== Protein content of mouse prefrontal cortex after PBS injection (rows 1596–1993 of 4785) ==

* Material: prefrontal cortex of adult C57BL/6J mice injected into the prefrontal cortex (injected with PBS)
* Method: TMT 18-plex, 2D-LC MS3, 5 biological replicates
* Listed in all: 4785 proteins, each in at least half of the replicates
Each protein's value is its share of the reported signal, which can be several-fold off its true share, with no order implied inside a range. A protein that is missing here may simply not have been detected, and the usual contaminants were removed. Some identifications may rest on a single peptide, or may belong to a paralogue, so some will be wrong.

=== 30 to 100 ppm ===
* Aacs Acetoacetyl-CoA synthetase
* Abcb7 Iron-sulfur clusters transporter ABCB7, mitochondrial
* Abcf2 ATP-binding cassette sub-family F member 2
* Abhd12 Lysophosphatidylserine lipase ABHD12
* Abhd6 Monoacylglycerol lipase ABHD6
* Acadsb Short/branched chain specific acyl-CoA dehydrogenase, mitochondrial
* Acbd6 Acyl-CoA-binding domain-containing protein 6
* Acsl1 Long-chain-fatty-acid--CoA ligase 1
* Acsl3 Fatty acid CoA ligase Acsl3
* Actr10 Actin-related protein 10
* Adam23 Disintegrin and metalloproteinase domain-containing protein 23
* Adgrl3 Adhesion G protein-coupled receptor L3
* Adprh ADP-ribosylhydrolase ARH1
* Adprs ADP-ribosylhydrolase ARH3
* Adrm1 Proteasomal ubiquitin receptor ADRM1
* Adsl Adenylosuccinate lyase
* Adss1 Adenylosuccinate synthetase isozyme 1
* Akr1b10 Aldo-keto reductase family 1, member B10 (aldose reductase)
* Aldh18a1 Delta-1-pyrroline-5-carboxylate synthase
* Aldh1b1 Aldehyde dehydrogenase X, mitochondrial
* Aldh4a1 Delta-1-pyrroline-5-carboxylate dehydrogenase, mitochondrial
* Ampd2 AMP deaminase 2
* Ank1 Ankyrin-1
* Anxa11 Annexin A11
* Apex1 DNA repair nuclease/redox regulator APEX1
* Apoh Beta-2-glycoprotein 1
* Arf4 ADP-ribosylation factor 4
* Arfgef2 Brefeldin A-inhibited guanine nucleotide-exchange protein 2
* Arfgef3 Brefeldin A-inhibited guanine nucleotide-exchange protein 3
* Arhgap26 Rho GTPase-activating protein 26
* Arhgap32 Rho GTPase-activating protein 32
* Arhgap39 Rho GTPase-activating protein 39
* Arhgap44 Rho GTPase-activating protein 44
* Arhgdib Rho GDP-dissociation inhibitor 2
* Armc8 Armadillo repeat-containing protein 8
* Armt1 Damage-control phosphatase ARMT1
* Asap2 Arf-GAP with SH3 domain, ANK repeat and PH domain-containing protein 2
* Asns Asparagine synthetase [glutamine-hydrolyzing]
* Atg3 Ubiquitin-like-conjugating enzyme ATG3
* Atg7 Ubiquitin-like modifier-activating enzyme ATG7
* Atp9a Probable phospholipid-transporting ATPase IIA
* Avl9 Late secretory pathway protein AVL9 homolog
* Bag6 Large proline-rich protein BAG6
* Bcas3 BCAS3 microtubule associated cell migration factor
* Bcr Breakpoint cluster region protein
* Bcs1l Mitochondrial chaperone BCS1
* Blvrb Flavin reductase (NADPH)
* Bpgm Bisphosphoglycerate mutase
* Brd2 Bromodomain-containing protein 2
* Bzw1 eIF5-mimic protein 2
* C2cd2l Phospholipid transfer protein C2CD2L
* C9 Complement component C9
* Cacna1e Voltage-dependent R-type calcium channel subunit alpha-1E
* Cacnb1 Voltage-dependent L-type calcium channel subunit beta-1
* Cad Multifunctional protein CAD
* Cadps2 Calcium-dependent secretion activator 2
* Cald1 Caldesmon 1
* Calu Calumenin
* Camsap2 Calmodulin-regulated spectrin-associated protein 2
* Cbx5 Chromobox protein homolog 5
* Ccny Cyclin-Y
* Cd9 CD9 antigen
* Cdc5l Cell division cycle 5-like protein
* Cdipt CDP-diacylglycerol--inositol 3-phosphatidyltransferase
* Cep170 Centrosomal protein of 170 kDa
* Ckap4 Cytoskeleton-associated protein 4
* Clasp1 CLIP-associating protein 1
* Cluh Clustered mitochondria protein homolog
* Comtd1 Catechol O-methyltransferase domain-containing protein 1
* Copg1 Coatomer subunit gamma-1
* Cops7a COP9 signalosome complex subunit 7a
* Coro2a Coronin-2A
* Coro7 Coronin-7
* Cox6a1 Cytochrome c oxidase subunit 6A1, mitochondrial
* Cox7c Cytochrome c oxidase subunit 7C, mitochondrial
* Cpeb2 Cytoplasmic polyadenylation element-binding protein 2
* Cpne4 Copine-4
* Cpne5 Copine-5
* Cr1l Complement component receptor 1-like protein
* Crat Carnitine O-acetyltransferase
* Creld1 Protein disulfide isomerase Creld1
* Crkl Crk-like protein
* Crocc Rootletin
* Cryz Quinone oxidoreductase
* Ctsz Cathepsin Z
* Cul1 Cullin-1
* Cul4b Cullin-4B
* Cyld Ubiquitin carboxyl-terminal hydrolase CYLD
* Cyp46a1 Cholesterol 24-hydroxylase
* D430041D05Rik RIKEN cDNA D430041D05 gene
* Daam1 Disheveled-associated activator of morphogenesis 1
* Dbt Lipoamide acyltransferase component of branched-chain alpha-keto acid dehydrogenase complex, mitochondrial
* Dclk2 Serine/threonine-protein kinase DCLK2
* Dctn4 Dynactin subunit 4
* Ddx19a ATP-dependent RNA helicase DDX19A
* Denr Density-regulated protein
* Dnaja3 DnaJ homolog subfamily A member 3, mitochondrial
* Dnajb4 DnaJ homolog subfamily B member 4
* Dnajb6 DnaJ homolog subfamily B member 6
* Dnajc3 DnaJ homolog subfamily C member 3
* Dpp3 Dipeptidyl peptidase 3
* Drg2 Developmentally-regulated GTP-binding protein 2
* Dtd1 D-aminoacyl-tRNA deacylase 1
* Dynlrb1 Dynein light chain roadblock-type 1
* Eci1 Enoyl-CoA delta isomerase 1, mitochondrial
* Ecpas Proteasome adapter and scaffold protein ECM29
* Eif1ax Eukaryotic translation initiation factor 1A, X-chromosomal
* Eif2s3x Eukaryotic translation initiation factor 2 subunit 3, X-linked
* Eif3g Eukaryotic translation initiation factor 3 subunit G
* Eif3k Eukaryotic translation initiation factor 3 subunit K
* Eif4g2 Eukaryotic translation initiation factor 4 gamma 2
* Elavl1 ELAV-like protein 1
* Emc1 ER membrane protein complex subunit 1
* Eml1 Echinoderm microtubule-associated protein-like 1
* Endod1 Endonuclease domain-containing 1 protein
* Enoph1 Enolase-phosphatase E1
* Enpp6 Glycerophosphocholine cholinephosphodiesterase ENPP6
* Ephx2 Bifunctional epoxide hydrolase 2
* Epn2 Epsin-2
* Erh Enhancer of rudimentary homolog
* Erp44 Endoplasmic reticulum resident protein 44
* Exoc1 Exocyst complex component 1
* Exoc2 Exocyst complex component 2
* Exoc4 Exocyst complex component 4
* Fam169a Soluble lamin-associated protein of 75 kDa
* Farsa Phenylalanine--tRNA ligase alpha subunit
* Fbxo2 F-box only protein 2
* Fermt2 Fermitin family homolog 2
* Fhl2 Four and a half LIM domains protein 2
* Fkbp2 Peptidyl-prolyl cis-trans isomerase FKBP2
* Fmnl1 Formin-like protein 1
* Fnbp1 Formin-binding protein 1
* Fsd1 Fibronectin type III and SPRY domain-containing protein 1
* Fyn Tyrosine-protein kinase Fyn
* Gapvd1 GTPase-activating protein and VPS9 domain-containing protein 1
* Ggct Gamma-glutamylcyclotransferase
* Ggt7 Glutathione hydrolase 7
* Gltp Glycolipid transfer protein
* Gnal Guanine nucleotide-binding protein G(olf) subunit alpha
* Gnas Guanine nucleotide-binding protein G(s) subunit alpha isoforms XLas
* Gng12 Guanine nucleotide-binding protein G(I)/G(S)/G(O) subunit gamma-12
* Golgb1 Golgi autoantigen, golgin subfamily b, macrogolgin 1
* Gpr37l1 G-protein coupled receptor 37-like 1
* Grk2 Beta-adrenergic receptor kinase 1
* Gsk3a Glycogen synthase kinase-3 alpha
* Gsto1 Glutathione S-transferase omega-1
* H1-0 Histone H1.0
* H2bc26 Histone H2B type 3-B
* Habp4 Intracellular hyaluronan-binding protein 4
* Haghl Hydroxyacylglutathione hydrolase-like protein
* Hccs Holocytochrome c-type synthase
* Hcfc1 Host cell factor 1
* Hcn1 Potassium/sodium hyperpolarization-activated cyclic nucleotide-gated channel 1
* Hdhd2 Haloacid dehalogenase-like hydrolase domain-containing protein 2
* Hectd4 HECT domain E3 ubiquitin protein ligase 4
* Hmgb2 High mobility group protein B2
* Hmgcs1 Hydroxymethylglutaryl-CoA synthase, cytoplasmic
* Hnrnpab Heterogeneous nuclear ribonucleoprotein A/B
* Hnrnpf Heterogeneous nuclear ribonucleoprotein F
* Homer2 Homer protein homolog 2
* Hook3 Protein Hook homolog 3
* Hpcal1 Hippocalcin-like protein 1
* Hrg Histidine-rich glycoprotein
* Hsd17b4 Peroxisomal multifunctional enzyme type 2
* Hsdl1 Inactive hydroxysteroid dehydrogenase-like protein 1
* Hspb1 Heat shock protein beta-1
* Ide Insulin-degrading enzyme
* Igsf21 Immunoglobulin superfamily member 21
* Impact Protein IMPACT
* Inpp5a Inositol polyphosphate-5-phosphatase A
* Iqgap2 Ras GTPase-activating-like protein IQGAP2
* Isyna1 Inositol-3-phosphate synthase 1
* Itih4 Inter alpha-trypsin inhibitor, heavy chain 4
* Katnb1 Katanin p80 WD40 repeat-containing subunit B1
* Kdm2a Lysine-specific demethylase 2A
* Khdrbs1 KH domain-containing, RNA-binding, signal transduction-associated protein 1
* Kiaa1549 UPF0606 protein KIAA1549
* Kif3b Kinesin-like protein KIF3B
* Kpna3 Importin subunit alpha-4
* Kpna4 Importin subunit alpha-3
* Larp1 La-related protein 1
* Lgals3 Galectin-3
* Lgalsl Galectin-related protein
* Lxn Latexin
* Lyrm4 LYR motif-containing protein 4
* Map1lc3a Microtubule-associated protein 1 light chain 3 alpha
* Mapre1 Microtubule-associated protein RP/EB family member 1
* Mark2 Serine/threonine-protein kinase MARK2
* Mccc1 Methylcrotonoyl-CoA carboxylase subunit alpha, mitochondrial
* Mccc2 Methylcrotonoyl-CoA carboxylase beta chain, mitochondrial
* Metap2 Methionine aminopeptidase 2
* Mff Mitochondrial fission factor
* Mical3 [F-actin]-monooxygenase MICAL3
* Micos13 MICOS complex subunit MIC13
* Micu3 Calcium uptake protein 3, mitochondrial
* Mif Macrophage migration inhibitory factor
* Mink1 Misshapen-like kinase 1
* Mlec Malectin
* Mob4 MOB-like protein phocein
* Mpo Myeloperoxidase
* Mras Ras-related protein M-Ras
* Msi2 RNA-binding protein Musashi homolog 2
* Mt3 Metallothionein-3
* Mtch1 Mitochondrial carrier homolog 1
* Mtmr1 Phosphatidylinositol-3-phosphate phosphatase MTMR1
* Mtmr9 Myotubularin-related protein 9
* Mydgf Myeloid-derived growth factor
* Nadk2 NAD kinase 2, mitochondrial
* Nampt Nicotinamide phosphoribosyltransferase
* Ncs1 Neuronal calcium sensor 1
* Ndel1 Nuclear distribution protein nudE-like 1
* Ndufa3 NADH dehydrogenase [ubiquinone] 1 alpha subcomplex subunit 3
* Ndufaf4 NADH dehydrogenase [ubiquinone] 1 alpha subcomplex assembly factor 4
* Nedd4 E3 ubiquitin-protein ligase NEDD4
* Nedd8 Ubiquitin-like protein NEDD8
* Ngp Neutrophilic granule protein
* Nif3l1 NIF3-like protein 1
* Nisch Nischarin
* Nit2 Omega-amidase NIT2
* Nkrf NF-kappa-B-repressing factor
* Nlgn2 Neuroligin-2
* Nolc1 Nucleolar and coiled-body phosphoprotein 1
* Nomo1 BOS complex subunit NOMO1
* Nop56 Nucleolar protein 56
* Nova2 RNA-binding protein Nova-2
* Nptx2 Neuronal pentraxin-2
* Nptxr Neuronal pentraxin receptor
* Nrdc Nardilysin
* Nucb2 Nucleobindin-2
* Nucks1 Nuclear ubiquitous casein and cyclin-dependent kinase substrate 1
* Numa1 Nuclear mitotic apparatus protein 1
* Nwd2 NACHT and WD repeat domain-containing protein 2
* Oplah 5-oxoprolinase
* Osbp Oxysterol-binding protein 1
* Pafah1b2 Platelet-activating factor acetylhydrolase IB subunit alpha2
* Pak2 Serine/threonine-protein kinase PAK 2
* Parp1 Poly [ADP-ribose] polymerase 1
* Pcbp1 Poly(rC)-binding protein 1
* Pcdh10 Protocadherin 10
* Pck2 Phosphoenolpyruvate carboxykinase [GTP], mitochondrial
* Pcna Proliferating cell nuclear antigen
* Pcyox1l Prenylcysteine oxidase 1-like
* Pdcd5 Programmed cell death protein 5
* Pde4a 3',5'-cyclic-AMP phosphodiesterase 4A
* Pde4d 3',5'-cyclic-AMP phosphodiesterase 4D
* Pdk3 [Pyruvate dehydrogenase (acetyl-transferring)] kinase isozyme 3, mitochondrial
* Pdpk1 3-phosphoinositide-dependent protein kinase 1
* Pdxdc1 Pyridoxal-dependent decarboxylase domain-containing protein 1
* Pfdn2 Prefoldin subunit 2
* Pgam5 Serine/threonine-protein phosphatase PGAM5, mitochondrial
* Phactr1 Phosphatase and actin regulator 1
* Pip4k2a Phosphatidylinositol 5-phosphate 4-kinase type-2 alpha
* Pip4k2b Phosphatidylinositol 5-phosphate 4-kinase type-2 beta
* Pithd1 PITH domain-containing protein 1
* Pitpnc1 Cytoplasmic phosphatidylinositol transfer protein 1
* Pitpnm2 Membrane-associated phosphatidylinositol transfer protein 2
* Plcxd3 PI-PLC X domain-containing protein 3
* Pld3 5'-3' exonuclease PLD3
* Pllp Plasmolipin
* Plpbp Pyridoxal phosphate homeostasis protein
* Plxna2 Plexin-A2
* Plxnc1 Plexin-C1
* Pnp Purine nucleoside phosphorylase
* Ppif Peptidyl-prolyl cis-trans isomerase F, mitochondrial
* Ppm1e Protein phosphatase 1E
* Ppm1f Protein phosphatase 1F
* Ppm1g Protein phosphatase 1G
* Ppp1r2 Protein phosphatase inhibitor 2
* Ppp1r21 Protein phosphatase 1 regulatory subunit 21
* Ppp2r2a Serine/threonine-protein phosphatase 2A 55 kDa regulatory subunit B alpha isoform
* Ppp2r5a Serine/threonine-protein phosphatase 2A 56 kDa regulatory subunit alpha isoform
* Preb Guanine nucleotide-exchange factor SEC12
* Prkcd Protein kinase C delta type
* Prmt5 Protein arginine N-methyltransferase 5
* Prpsap2 Phosphoribosyl pyrophosphate synthase-associated protein 2
* Prrc2a Protein PRRC2A
* Psmb2 Proteasome subunit beta type-2
* Psmd14 26S proteasome non-ATPase regulatory subunit 14
* Psmd7 26S proteasome non-ATPase regulatory subunit 7
* Psme2 Proteasome activator complex subunit 2
* Ptgr2 Prostaglandin reductase 2
* Ptp4a2 Protein tyrosine phosphatase type IVA 2
* Ptpn9 Tyrosine-protein phosphatase non-receptor type 9
* Ptprn2 Receptor-type tyrosine-protein phosphatase N2
* Pvalb Parvalbumin alpha
* Qki KH domain-containing RNA-binding protein QKI
* Rab11fip5 Rab11 family-interacting protein 5
* Rab23 Ras-related protein Rab-23
* Rab6a Ras-related protein Rab-6A
* Rabgap1 Rab GTPase-activating protein 1
* Rad23b UV excision repair protein RAD23 homolog B
* Rap2a Ras-related protein Rap-2a
* Rap2b Ras-related protein Rap-2b
* Raph1 Ras association (RalGDS/AF-6) and pleckstrin homology domains 1
* Rasgrf1 Ras-specific guanine nucleotide-releasing factor 1
* Rbm39 RNA-binding protein 39
* Rdx Radixin
* Rida 2-iminobutanoate/2-iminopropanoate deaminase
* Rimbp2 RIMS-binding protein 2
* Rin1 Ras and Rab interactor 1
* Rnf214 RING finger protein 214
* Rpl36 Large ribosomal subunit protein eL36
* Rplp1 Large ribosomal subunit protein P1
* Rps24 Small ribosomal subunit protein eS24
* Rps26 Small ribosomal subunit protein eS26
* Rps27 Small ribosomal subunit protein eS27
* Rps28 Small ribosomal subunit protein eS28
* Rundc3a RUN domain-containing protein 3A
* S100a13 Protein S100-A13
* Safb Scaffold attachment factor B1
* Sarnp SAP domain-containing ribonucleoprotein
* Scarb2 Lysosome membrane protein 2
* Scrn3 Secernin-3
* Sdr39u1 Epimerase family protein SDR39U1
* Sec14l2 SEC14-like protein 2
* Sec16a Protein transport protein Sec16A
* Selenbp1 Methanethiol oxidase
* Serpinb1a Leukocyte elastase inhibitor A
* Setd7 Histone-lysine N-methyltransferase SETD7
* Sgsm1 Small G protein signaling modulator 1
* Shroom2 Protein Shroom2
* Slc12a6 Solute carrier family 12 member 6
* Slc1a4 Neutral amino acid transporter A
* Slc24a2 Sodium/potassium/calcium exchanger 2
* Slc25a23 Mitochondrial adenyl nucleotide antiporter SLC25A23
* Slc38a3 Sodium-coupled neutral amino acid transporter 3
* Slc4a1 Band 3 anion transport protein
* Slc7a8 Large neutral amino acids transporter small subunit 2
* Slc8a1 Sodium/calcium exchanger 1
* Smc1a Structural maintenance of chromosomes protein 1A
* Sms Spermine synthase
* Snph Syntaphilin
* Snx2 Sorting nexin-2
* Snx30 Sorting nexin-30
* Snx5 Sorting nexin-5
* Sorbs1 Sorbin and SH3 domain-containing protein 1
* Sord Sorbitol dehydrogenase
* Sorl1 Sortilin-related receptor
* Specc1 Cytospin-B
* Spryd7 SPRY domain-containing protein 7
* Spta1 Spectrin alpha chain, erythrocytic 1
* Srp54 Signal recognition particle subunit SRP54
* Srp68 Signal recognition particle subunit SRP68
* Srsf7 Serine/arginine-rich splicing factor 7
* Stat3 Signal transducer and activator of transcription 3
* Stk39 STE20/SPS1-related proline-alanine-rich protein kinase
* Strn3 Striatin-3
* Strn4 Striatin-4
* Stt3a Dolichyl-diphosphooligosaccharide--protein glycosyltransferase subunit STT3A
* Stub1 E3 ubiquitin-protein ligase CHIP
* Stxbp5 Syntaxin-binding protein 5
* Stxbp5l Syntaxin-binding protein 5-like
* Sult4a1 Sulfotransferase 4A1
* Synrg Synergin gamma
* Tagln2 Transgelin-2
* Tanc2 Protein TANC2
* Tecpr1 Tectonin beta-propeller repeat-containing protein 1
* Tenm4 Teneurin-4
* Them6 Protein THEM6
* Timm50 Mitochondrial import inner membrane translocase subunit TIM50
* Tiprl TIP41-like protein
* Tjp2 Tight junction protein 2
* Tm9sf2 Transmembrane 9 superfamily member 2
* Tmed10 Transmembrane emp24 domain-containing protein 10
* Tmem11 Transmembrane protein 11, mitochondrial
* Tmem30a Cell cycle control protein 50A
* Tmf1 TATA element modulatory factor
* Tnks1bp1 182 kDa tankyrase-1-binding protein
* Tnpo2 Transportin-2
* Top1 DNA topoisomerase 1
* Tpd52l2 Tumor protein D54
* Tpm4 Tropomyosin alpha-4 chain
* Tprg1l Tumor protein p63-regulated gene 1-like protein
* Tra2b Transformer-2 protein homolog beta
* Trap1 Heat shock protein 75 kDa, mitochondrial
* Trappc5 Trafficking protein particle complex subunit 5
* Trim32 E3 ubiquitin-protein ligase TRIM32
* Trp53i11 Tumor protein p53-inducible protein 11
* Tspyl4 Testis-specific Y-encoded-like protein 4
* Ttyh1 Protein tweety homolog 1
* Tubal3 Tubulin alpha chain-like 3
* Twf1 Twinfilin-1
* Ube2v1 Ubiquitin-conjugating enzyme E2 variant 1
* Ube2v2 Ubiquitin-conjugating enzyme E2 variant 2
* Uchl5 Ubiquitin carboxyl-terminal hydrolase isozyme L5
* Vac14 Protein VAC14 homolog
* Vamp1 Vesicle-associated membrane protein 1
* Vcpip1 Deubiquitinating protein VCPIP1
* Vps11 Vacuolar protein sorting-associated protein 11 homolog
* Vps33b Vacuolar protein sorting-associated protein 33B
* Vps45 Vacuolar protein sorting-associated protein 45
* Vps53 Vacuolar protein sorting-associated protein 53 homolog
* Vta1 Vacuolar protein sorting-associated protein VTA1 homolog
* Vtn Vitronectin
* Vwa8 von Willebrand factor A domain-containing protein 8
* Washc2 WASH complex subunit 2
* Wdr13 WD repeat-containing protein 13
* Zfr Zinc finger RNA-binding protein